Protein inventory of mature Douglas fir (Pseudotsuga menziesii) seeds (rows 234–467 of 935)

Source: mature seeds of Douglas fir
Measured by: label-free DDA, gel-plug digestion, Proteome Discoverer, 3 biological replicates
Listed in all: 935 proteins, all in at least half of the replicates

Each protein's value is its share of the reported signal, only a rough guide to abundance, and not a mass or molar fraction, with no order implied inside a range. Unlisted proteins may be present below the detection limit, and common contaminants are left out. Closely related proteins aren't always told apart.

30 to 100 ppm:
gene_or_accession	protein
PSME_00000066-RA	Glucose-6-phosphate isomerase, cytosolic 1
PSME_00000258-RA	60S ribosomal protein L14-1
PSME_00000380-RA	histone H2B-like
PSME_00000400-RA	60S ribosomal protein L21-1
PSME_00000477-RA	chaperone protein ClpB1
PSME_00000594-RA	putative 4-hydroxy-4-methyl-2-oxoglutarate aldolase 2
PSME_00000801-RA	cyclophilin, putative
PSME_00000846-RA	D-3-phosphoglycerate dehydrogenase 1, chloroplastic
PSME_00000923-RA	biotin carboxylase 1, chloroplastic
PSME_00001055-RA	70 kDa peptidyl-prolyl isomerase-like isoform X1
PSME_00001068-RA	fumarylacetoacetase-like
PSME_00001343-RA	beta-galactosidase 8
PSME_00001556-RA	not_annotated
PSME_00001579-RA	
PSME_00001605-RA	40S ribosomal protein S8-like
PSME_00002021-RA	serine carboxypeptidase-like 45
PSME_00002089-RA	heat shock protein 83-like
PSME_00002107-RA	DNA replication licensing factor MCM3
PSME_00002229-RA	60S ribosomal protein L13a-4
PSME_00002442-RA	dolichyl-diphosphooligosaccharide--protein glycosyltransferase 48 kDa subunit
PSME_00002525-RA	aldehyde dehydrogenase family 2 member B7, mitochondrial-like
PSME_00002625-RA	acyl-CoA-binding domain-containing protein 1-like
PSME_00002998-RA	protein DA1-related 1
PSME_00003060-RA	vicilin-like antimicrobial peptides 2-2
PSME_00003145-RA	60S ribosomal protein L4
PSME_00003906-RA	D-glycerate 3-kinase, chloroplastic
PSME_00004272-RA	20 kDa chaperonin, chloroplastic
PSME_00004273-RA	20 kDa chaperonin, chloroplastic-like
PSME_00004339-RA	11-beta-hydroxysteroid dehydrogenase 1B
PSME_00004400-RA	expansin-like A1
PSME_00004438-RA	aminopeptidase M1
PSME_00004511-RA	KH domain-containing protein At4g18375-like isoform X2
PSME_00004899-RA	arsenite efflux protein-like protein
PSME_00004950-RA	Adenosine kinase 2
PSME_00005054-RA	17.1 kDa class II heat shock protein
PSME_00005306-RA	aconitate hydratase, cytoplasmic
PSME_00005312-RA	proteinaceous RNase P 1, chloroplastic/mitochondrial-like
PSME_00005336-RA	dynamin-2A-like
PSME_00005372-RA	40S ribosomal protein S3a-like
PSME_00005464-RA	peroxiredoxin-2B-like
PSME_00005540-RA	probably inactive leucine-rich repeat receptor-like protein kinase IMK2
PSME_00005810-RA	elongation factor 1-delta-like
PSME_00005866-RA	citrate synthase, glyoxysomal
PSME_00005958-RA	alpha carbonic anhydrase 7-like
PSME_00006284-RA	E3 ubiquitin-protein ligase UPL1-like
PSME_00006291-RA	adenylate kinase 4
PSME_00006340-RA	Nucleic acid-binding, OB-fold-like protein
PSME_00006623-RA	cell division control protein 48 homolog D
PSME_00006693-RA	putative transferase CAF17 homolog, mitochondrial isoform X1
PSME_00007036-RA	serpin-ZX
PSME_00007624-RA	N-terminal nucleophile aminohydrolases (Ntn hydrolases) superfamily protein isoform 1
PSME_00007730-RA	protein atypical group
PSME_00007835-RA	thioredoxin H-type-like
PSME_00007869-RA	isocitrate lyase
PSME_00008089-RA	ribulose bisphosphate carboxylase small chain clone 512-like
PSME_00008309-RA	fk506 binding protein, putative
PSME_00008449-RA	ubiquitin-conjugating enzyme E2 variant 1D-like
PSME_00008887-RA	probable mitochondrial-processing peptidase subunit beta
PSME_00009233-RA	superoxide dismutase
PSME_00009293-RA	histone H1 linker
PSME_00009413-RA	ran-binding protein 1 homolog b
PSME_00009637-RA	glutathione S-transferase F10-like
PSME_00009882-RA	glucose-6-phosphate 1-dehydrogenase, cytoplasmic isoform
PSME_00009974-RA	Cyanate hydratase, putative
PSME_00010112-RA	protein SUPPRESSOR OF GENE SILENCING 3 homolog
PSME_00010533-RA	60S ribosomal protein L18-2-like
PSME_00010569-RA	proteasome subunit alpha type-3-like
PSME_00010622-RA	formin-like protein 20
PSME_00010844-RA	mitochondrial-processing peptidase subunit alpha-like
PSME_00011032-RA	gamma aminobutyrate transaminase 3, chloroplastic
PSME_00011086-RA	60S ribosomal protein L7a
PSME_00011120-RA	peroxisomal fatty acid beta-oxidation multifunctional protein AIM1-like
PSME_00011156-RA	peroxisomal fatty acid beta-oxidation multifunctional protein MFP2
PSME_00011671-RA	exportin-7 isoform X1
PSME_00011674-RA	haloacid dehalogenase-like hydrolase
PSME_00011739-RA	outer envelope protein 64, mitochondrial
PSME_00012389-RA	phosphomannomutase-like isoform X2
PSME_00012432-RA	LOW QUALITY PROTEIN: late embryogenesis abundant protein D-34
PSME_00012511-RA	NAD-dependent malic enzyme 62 kDa isoform, mitochondrial-like
PSME_00012569-RA	Chain A family protein
PSME_00012693-RA	putative proline--tRNA ligase C19C7.06
PSME_00012836-RA	intracellular hyaluronan-binding protein 4 isoform X1
PSME_00012845-RA	60S ribosomal protein L7a
PSME_00012888-RA	COP9 signalosome complex subunit 1
PSME_00013055-RA	late embryogenesis abundant D-like protein
PSME_00013135-RA	U1 small nuclear ribonucleoprotein A-like
PSME_00013486-RA	ATP synthase subunit gamma, mitochondrial
PSME_00013947-RA	hsp70-Hsp90 organizing protein 3
PSME_00014266-RA	protein disulfide-isomerase like 2-1
PSME_00014493-RA	annexin D1-like
PSME_00014556-RA	elongation factor 1-alpha isoform 1
PSME_00014646-RA	KH domain-containing protein At4g18375
PSME_00014937-RA	protein ASPARTIC PROTEASE IN GUARD CELL 2-like
PSME_00014992-RA	NAD(P)-binding Rossmann-fold superfamily protein isoform 2, partial
PSME_00015004-RA	
PSME_00015044-RA	universal stress protein A-like protein
PSME_00015081-RA	actin-7-like
PSME_00015327-RA	coatomer subunit beta'-2
PSME_00015545-RA	elongation factor Tu, mitochondrial-like isoform X1
PSME_00015867-RA	serine/arginine-rich-splicing factor SR34
PSME_00015941-RA	glutathione S-transferase DHAR2-like
PSME_00016087-RA	thaumatin-like protein
PSME_00016191-RA	sulfite reductase
PSME_00016282-RA	FAM10 family protein At4g22670
PSME_00016408-RA	heat shock 70 kDa protein 15-like
PSME_00016621-RA	60S ribosomal protein L17-2-like isoform X1
PSME_00016742-RA	alpha-1,4 glucan phosphorylase L isozyme, chloroplastic/amyloplastic
PSME_00016821-RA	40S ribosomal protein S28
PSME_00016870-RA	xylose isomerase-like
PSME_00016911-RA	NADP-dependent isocitrate dehydrogenase
PSME_00017712-RA	peroxisomal fatty acid beta-oxidation multifunctional protein AIM1
PSME_00017732-RA	coatomer subunit gamma-2
PSME_00017816-RA	60S ribosomal protein L10a-1-like
PSME_00017817-RA	40S ribosomal protein S14
PSME_00017878-RA	KH domain-containing protein At5g56140 isoform X1
PSME_00018232-RA	proteasome subunit alpha type-7
PSME_00018575-RA	KH domain-containing protein At4g18375
PSME_00018627-RA	lactoylglutathione lyase isoform X1
PSME_00018861-RA	T-complex protein 1 subunit theta-like
PSME_00019022-RA	cysteine synthase
PSME_00019345-RA	LOW QUALITY PROTEIN: aconitate hydratase, cytoplasmic
PSME_00019362-RA	ubiquitin carboxyl-terminal hydrolase isozyme L3 isoform X1
PSME_00019526-RA	selenium-binding protein 1
PSME_00019924-RA	DAO-domain-containing protein
PSME_00020361-RA	Neutral/alkaline non-lysosomal ceramidase isoform 2
PSME_00020471-RA	40S ribosomal protein S6
PSME_00020559-RA	40S ribosomal protein S27-2
PSME_00021389-RA	mitochondrial phosphate carrier protein 3, mitochondrial
PSME_00021428-RA	putative dihydroxy-acid dehydratase, mitochondrial
PSME_00021543-RA	serine carboxypeptidase 1
PSME_00023602-RA	fructose-1,6-bisphosphatase, cytosolic
PSME_00023616-RA	tubulin gamma-1 chain
PSME_00023645-RA	SUMO-activating enzyme subunit 2
PSME_00024151-RA	malate dehydrogenase, glyoxysomal-like isoform X1
PSME_00024379-RA	GEM-like protein 5
PSME_00024504-RA	60S ribosomal protein L22-2
PSME_00025506-RA	60S ribosomal protein L8, putative
PSME_00026541-RA	reticulon-like protein B2
PSME_00026655-RA	ERAD-associated E3 ubiquitin-protein ligase component HRD3A
PSME_00027089-RA	dihydrolipoyllysine-residue succinyltransferase component of 2-oxoglutarate dehydrogenase complex 2, mitochondrial-like
PSME_00027142-RA	aldo-keto reductase family 4 member C9
PSME_00027180-RA	peptidyl-prolyl cis-trans isomerase FKBP53
PSME_00027373-RA	subtilisin-like protease SDD1-like
PSME_00027374-RA	subtilisin-like protease SBT2.4
PSME_00027719-RA	uv excision repair protein rad23, putative
PSME_00028204-RA	3-demethylubiquinone-9 3-methyltransferase domain protein
PSME_00028884-RA	heat shock 70 kDa protein 8
PSME_00028954-RA	universal stress protein A-like protein-like
PSME_00029244-RA	nucleolin
PSME_00029619-RA	poly(rC)-binding protein 1-like
PSME_00029779-RA	vacuolar-sorting receptor 3
PSME_00030803-RA	nucleosome assembly protein 1
PSME_00031225-RA	mitochondrial aldehyde dehydrogenase family protein
PSME_00031420-RA	protein BONZAI 1-like
PSME_00031431-RA	U3 small nucleolar RNA-associated protein 18 homolog
PSME_00031568-RA	quinone oxidoreductase PIG3
PSME_00031612-RA	uninformative
PSME_00032043-RA	Mitochondrial ATP synthase subunit G protein
PSME_00032222-RA	50S ribosomal protein L13, chloroplastic
PSME_00032338-RA	aldehyde dehydrogenase family 3 member H1-like
PSME_00032528-RA	60S ribosomal protein L36-2-like
PSME_00032680-RA	late embryogenesis abundant protein D-34-like
PSME_00032898-RA	aldose 1-epimerase
PSME_00033145-RA	40S ribosomal protein S15 isoform X2
PSME_00033349-RA	ribosomal protein L7Ae/L30e/S12e/Gadd45 family protein
PSME_00033517-RA	probable carotenoid cleavage dioxygenase 4, chloroplastic
PSME_00033636-RA	60S ribosomal protein L18a
PSME_00033711-RA	triosephosphate isomerase, chloroplastic
PSME_00033899-RA	protein FLX-like 3
PSME_00034449-RA	G2484-1 protein, putative isoform 1
PSME_00034623-RA	desiccation-related protein clone PCC6-19-like
PSME_00034734-RA	40S ribosomal protein S17
PSME_00035043-RA	hydroxyacyl-ACP Dehydrase
PSME_00035461-RA	probable ATP synthase 24 kDa subunit, mitochondrial
PSME_00035591-RA	A-kinase anchor protein 12-like isoform X3
PSME_00035833-RA	probable carboxylesterase 2
PSME_00035901-RA	glycine-rich cell wall structural protein-like
PSME_00035988-RA	nucleolin
PSME_00035998-RA	ras-related protein Rab11C
PSME_00036125-RA	elongation factor 1-delta-like
PSME_00036395-RA	NADP-dependent glyceraldehyde-3-phosphate dehydrogenase-like
PSME_00036632-RA	eukaryotic translation initiation factor isoform 4G-1-like
PSME_00036688-RA	
PSME_00036951-RA	UBP1-associated protein 2A-like
PSME_00037040-RA	protein MOTHER of FT and TF 1
PSME_00037505-RA	translocon-associated protein subunit alpha-like
PSME_00037655-RA	GTP-binding nuclear protein Ran-A1
PSME_00037795-RA	membrane steroid-binding protein 2-like
PSME_00038362-RA	glyceraldehyde-3-phosphate dehydrogenase GAPCP2, chloroplastic
PSME_00038973-RA	arogenate dehydratase/prephenate dehydratase 6, chloroplastic-like
PSME_00039064-RA	proteasome subunit beta type-7-A
PSME_00039258-RA	expansin-like protein precursor
PSME_00040346-RA	probable histone H2A.5
PSME_00040504-RA	thioredoxin domain-containing protein 9 homolog
PSME_00040767-RA	60S ribosomal protein L7-2
PSME_00040861-RA	superoxide dismutase
PSME_00041840-RA	serine hydroxymethyltransferase 4
PSME_00042165-RA	
PSME_00042423-RA	60S ribosomal protein L10
PSME_00042690-RA	calcium sensing receptor, chloroplastic
PSME_00042913-RA	DPP6 N-terminal domain-like protein
PSME_00043453-RA	nuclear transport factor 2
PSME_00044178-RA	heterogeneous nuclear ribonucleoprotein 1
PSME_00044639-RA	40S ribosomal protein SA
PSME_00044710-RA	protein TRI1-like
PSME_00044770-RA	40S ribosomal protein S11 isoform X2
PSME_00044855-RA	GDSL esterase/lipase At1g09390
PSME_00044973-RA	60S ribosomal protein L6
PSME_00045024-RA	probable aldo-keto reductase 4
PSME_00045229-RA	GDSL esterase/lipase At3g26430-like
PSME_00045638-RA	60S ribosomal protein L13-1
PSME_00045849-RA	probable aldo-keto reductase 2
PSME_00046711-RA	glyoxylate/succinic semialdehyde reductase 1
PSME_00046745-RA	malate dehydrogenase, mitochondrial-like
PSME_00047574-RA	40S ribosomal protein S21-2
PSME_00047616-RA	glutaredoxin
PSME_00047697-RA	ubiquitin-conjugating enzyme E2 27 isoform X1
PSME_00047708-RA	universal stress protein A-like protein
PSME_00047810-RA	40S ribosomal protein S25, putative
PSME_00048212-RA	
PSME_00048624-RA	transmembrane emp24 domain-containing protein p24beta3
PSME_00049252-RA	porin family protein
PSME_00050084-RA	60S ribosomal protein L9
PSME_00050271-RA	pyruvate kinase, cytosolic isozyme
PSME_00050456-RA	single-stranded DNA-binding protein, mitochondrial
PSME_00051003-RA	heat shock cognate 70 kDa protein 2
PSME_00051006-RA	24-methylene lophenol C-24 methyltransferase
PSME_00051999-RA	naringenin,2-oxoglutarate 3-dioxygenase-like
PSME_00052028-RA	phospholipase D alpha 1
PSME_00054411-RA	proteasome subunit alpha type-4
PSME_00054428-RA	proteasome subunit alpha type-1-B
PSME_00054456-RA	proline-, glutamic acid- and leucine-rich protein 1-like
PSME_00054597-RA	early nodulin-like protein 1
PSME_00056717-RA	fasciclin-like arabinogalactan protein 8